# mrpl1 Large ribosomal subunit protein uL1m, Neurospora crassa

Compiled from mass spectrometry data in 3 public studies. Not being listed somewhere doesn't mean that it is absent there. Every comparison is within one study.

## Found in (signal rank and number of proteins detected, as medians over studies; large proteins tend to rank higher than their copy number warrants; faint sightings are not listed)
cultured cells | rank 1000 of 3200 (2 studies, 1000 to 1100)
mycelium | rank 1400 of 3600 (1 study)
conidia | rank 1500 of 3600 (1 study)